# Phosphorylation changes in Ku80-deficient mouse embryonic stem cells 4 hours after 1 Gy X-rays

IB10 mouse embryonic stem cells lacking Xrcc5 (Ku80), a DNA end-binding factor needed for non-homologous end joining, were exposed to 1 Gy of X-rays. Phosphopeptides were compared with unirradiated cells of the same line 4 hours later. Because these cells repair double-strand breaks poorly, damage signalling may persist longer than in normal cells.

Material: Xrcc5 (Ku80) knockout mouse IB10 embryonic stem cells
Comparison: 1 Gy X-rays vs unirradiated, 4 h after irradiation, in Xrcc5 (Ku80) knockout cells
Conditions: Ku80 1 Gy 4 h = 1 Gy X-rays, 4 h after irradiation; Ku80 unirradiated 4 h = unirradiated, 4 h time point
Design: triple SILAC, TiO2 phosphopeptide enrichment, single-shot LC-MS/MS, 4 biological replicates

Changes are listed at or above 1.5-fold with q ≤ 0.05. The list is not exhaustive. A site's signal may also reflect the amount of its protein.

Of 8154 phosphorylation sites compared, 30 were higher and 11 lower in “Ku80 1 Gy 4 h” than in “Ku80 unirradiated 4 h”.

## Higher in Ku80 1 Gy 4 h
Gtse1 S476 – G2 and S phase-expressed protein 1 [UID33244] | 5.9x
Chek2 S265 – Serine/threonine-protein kinase Chk2 [UID18440] | 5.8x
Mdc1 S919 – Mediator of DNA damage checkpoint protein 1 [UID26082] | 4.3x
Thrap3 S802 – Thyroid hormone receptor-associated protein 3 [UID47740] | 3.5x
Tut1 S744 – Speckle targeted PIP5K1A-regulated poly(A) polymerase [UID53534] | 3.3x
Hmga1 S44 – High mobility group protein HMG-I/HMG-Y [UID34161] | 3x
Mapk14 S2 – Mitogen-activated protein kinase 14 [UID37637] | 3x
Cabin1 T2121 [UID131133] | 2.9x
Mcm6 S762 – DNA replication licensing factor MCM6 [UID38051] | 2.9x
Hspa4 S817 – Heat shock 70 kDa protein 4 [UID34542] | 2.8x
Trim28 S438 – Transcription intermediary factor 1-beta [UID48859] | 2.7x
Mcm3 S738 – DNA replication licensing factor MCM3 [UID38012] | 2.7x
Mcm6 S704 – DNA replication licensing factor MCM6 [UID38054] | 2.6x
Atm S1987 – Serine-protein kinase ATM [UID12407] | 2.5x
Smarcad1 S79 – SWI/SNF-related matrix-associated actin-dependent regulator of chromatin subfamily A containing DEAD/H box 1 [UID2457] | 2.4x
Pnn S451 – Pinin [UID112052] | 2.4x
Tns3 S370 – Tensin-3 [UID118769] | 2.4x
Brca1 S240 – Breast cancer type 1 susceptibility protein homolog [UID15640] | 2.3x
Kiaa1522 S943 – Uncharacterized protein KIAA1522 [UID76506] | 2.3x
Mllt4 S1780 – Afadin [UID9653] | 2.3x
Ric1 T995 – RAB6A-GEF complex partner protein 1 [UID133600] | 2.3x
Kiaa1522 S940 – Uncharacterized protein KIAA1522 [UID76505] | 2.3x
Mdc1 S733 – Mediator of DNA damage checkpoint protein 1 [UID26095] | 2.1x
Hmmr S50 – Hyaluronan mediated motility receptor [UID34224] | 2.1x
Cdc20 T55 – Cell division cycle protein 20 homolog [UID131395] | 2x
Pcm1 S423 – Pericentriolar material 1 protein [UID44350] | 2x
Fam193b S699 – Protein FAM193B [UID29788] | 2x
Bnip2 S114 – BCL2/adenovirus E1B 19 kDa protein-interacting protein 2 [UID15458] | 1.9x
Rif1 S2125 – Telomere-associated protein RIF1 [UID120569] | 1.8x
Rif1 S2121 – Telomere-associated protein RIF1 [UID120568] | 1.8x

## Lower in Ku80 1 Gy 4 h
Epha1 S911 – Ephrin type-A receptor 1 [UID98360] | 7.2x
Epha1 S907 – Ephrin type-A receptor 1 [UID98358] | 7.2x
Clk1 T341 – Dual specificity protein kinase CLK1 [UID131771] | 2.8x
Gabpb2 S218 – GA-binding protein subunit beta-2 [UID32028] | 2.7x
Clk1 S327 – Dual specificity protein kinase CLK1 [UID89531] | 2.7x
Arid1a S605 – AT-rich interactive domain-containing protein 1A [UID11814] | 2.7x
Dbr1 S491 – Lariat debranching enzyme [UID91935] | 2.4x
Srsf10 S106 – Serine/arginine-rich splicing factor 10 [UID47027] | 2.3x
Rnf20 S138 – E3 ubiquitin-protein ligase BRE1A [UID47866] | 2.3x
Dbr1 S489 – Lariat debranching enzyme [UID91934] | 2.3x
Rbmxl1 S246 – RNA binding motif protein, X-linked-like-1 [UID53970] | 2.1x

Hours after irradiation, damage signalling is still evident: Chk2 S265, Mdc1, Brca1 S240 and ATM S1987 remain elevated. Gtse1, a protein involved in the G2 checkpoint, carries the most increased site. Replication licensing proteins Mcm3 and Mcm6 are also more phosphorylated, while two sites on the receptor Epha1 fall.